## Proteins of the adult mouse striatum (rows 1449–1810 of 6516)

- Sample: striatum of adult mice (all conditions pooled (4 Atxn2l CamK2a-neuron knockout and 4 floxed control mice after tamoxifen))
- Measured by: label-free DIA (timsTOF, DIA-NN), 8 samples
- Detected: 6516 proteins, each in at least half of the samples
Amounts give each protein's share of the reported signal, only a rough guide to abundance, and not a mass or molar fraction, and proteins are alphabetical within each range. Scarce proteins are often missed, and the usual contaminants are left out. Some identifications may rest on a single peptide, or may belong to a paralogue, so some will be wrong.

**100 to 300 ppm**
ACAN; ACSBG1; ALAD; APBB1; ARF4; ARGLU1; ARHGAP35; ATXN2; BUB3; C1QB; CDC37; CDH11; CISD2; CLSTN1; CNTFR; COPS8; CPNE4; CTNNA1; DCPS; DIP2B; EEF1D; EIPR1; ELFN2; EPRS1; EXOC2; FN3K; FNBP1.
GPX4; HDLBP; HIBCH; HSPE1; HTRA1; IARS1; ITIH3; KCNMA1; KHDRBS3; KIF3B; LRRC8A; MCCC1; METTL7A; MRPS34; MTMR2; NDUFA12; NOP56; NOVA1; OTUD6B; PCBD1; PCK2; PGLS; PGM3; PNP; PPA2; PRKCSH; PSMD4.
PTBP2; QKI; RAB3GAP1; RASGRF2; RBM39; SCN1B; SCP2; SIPA1L1; SLC27A4; SLC3A2; SLC4A10; SMC1A; SPTBN4; SRP68; SRPRB; SYNPO; TBC1D10B; TWF1; TWF2; UBE2R2; UPF1; USP15; WNK2.

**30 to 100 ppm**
ABCB7; ABL2; ABR; ABRAXAS2; ACACA; ACTN3; ADCY9; ADO; ADSL; ADSS1; AGAP1; AGO2; AIP; AKT1; AMPD2; ANK1; ANKMY2; ANLN; ANP32E; AP1S2; APBA2; APOO; ARCN1; ARHGAP21; ARL6IP1; AS3MT; ASAP1; ASL; ASTN1; ATCAY.
ATG3; ATP2B4; ATPAF1; AVL9; BABAM2; BLVRA; BTF3; C12orf4; CACNA2D3; CACNG2; CAMKK2; CAPN2; CCAR2; CCDC25; CDC42BPA; CDK17; CDKL5; CELF1; CEP170; CHD4; CHMP2B; CHMP3; CLIP1; CLNS1A; CMPK2; CNPY2; CNR1; COMMD10; COPA; COX5A.
CPNE2; CRKL; CSNK2A2; CSTF2; CUL2; CUL4B; DCTN6; DDI2; DDOST; DDX6; DGKE; DLGAP3; DNAJA4; DNAJB4; DNAJC11; DNAJC13; DNAL1; DPP10; DPP3; DPY30; DRG2; DYNC1I1; EFR3B; EHBP1; EHD4; EIF3E; EIF3H; EIF3L; EIF4G1; EIF4G2.
ELOB; EMC1; EML1; EML2; ERC1; ERH; ERP44; ETFDH; EXOC4; EXOC5; FAF1; FAM131B (Family with sequence similarity 131 member B) from Papio anubis; Fam136a (Protein FAM136A) from Tachuris rubrigastra; FERMT2; FRRS1L; GABRA1; GAMT; GCAT; GCLM; GFRA2; GLG1; GLS2; GMPR2; GNG13; GPR158; GPR37L1; GPRIN1; GRAMD1B; GRPEL1; GSTM2.
GSTO1; GUCY1B1; H1-5; HDGFL3; HMGCL; HNRNPA0; IGFBP5; IMPDH2; IQSEC2; ISOC2; ISYNA1; JAKMIP3; KIAA1217 (KIAA1217) from Monodon monoceros; KIF3A; KPNA1; KPNA3; LACTB; LAMP1; LHPP; LIN7B; LPGAT1; LSM12; LTA4H; MACROD1; MAGI1; MAP2K6; MAP7D1; MARCKSL1; MCTS1; MDP1.
ME2; MICU3; MOBP; MPP1; MSI2; MTCH1; MTFR1L; MTHFD1L; NAA15; NAE1; NANS; NDUFAF2; NECAB1; NEDD4; NEGR1; NIT2; NMT1; NOS1; NRXN1; NT5C3A; NT5DC3; OSBPL8; PADI2; PAK2; PARD3; PDIA6; PDK3; PFDN2; PIK3R4; PITPNM1.
PKP4; PLXNA1; PMM1; PPIF; PPP1R12A; PPP1R2; PPP2R5A; PRKCA; PSMD14; PTMS; PTPN23; PTPRA; PTPRN2; PUF60; RAB12; RABGAP1; RABL6; RAC3; RAP1GAP2; RBM8A; RCN1; RGS6; RNF11; RNF123; RNF14; RNPS1; RPL29; RPS27L; SACM1L; SAP18.
SAR1A; SAR1B; SCFD1; SCYL2; SEC14L2; SEC61G; SERPINB1; SF3B1; SF3B2; SGSM1; SHANK2; SHROOM2; SLC25A25; SLC27A1; SLC30A9; SLC32A1; SLC39A6; SLC6A1; SLC6A4; SLC9A1; SLK; SNRNP200 (U5 small nuclear ribonucleoprotein 200 kDa helicase) from Phyllostomus discolor; SNRNP70; SNRPE; SNRPF; SNW1; SNX27; SORBS1; SORCS2; SPAG9.
SRM; SRSF11; SSB; STIM1; STK24; STXBP6; SUMO2; SURF1; TACC1; TAGLN; TARS1; TCEA1; THOP1; TIMM22; TIMP2; TJP1; TM9SF2; TM9SF3; TMEM43; TMX2; TNIK; TPD52L1; TPM2; TPRG1L; TRAP1; TXNDC12; UBA2; UBTF; USP46; USP9X.
VAC14; VAMP1; VAMP7; VPS13C; VPS26A; VPS26C; VWA8; WASL; WDR44; WDR48; XPO1; XPO7; YTHDF3; ZFR; ZNF706.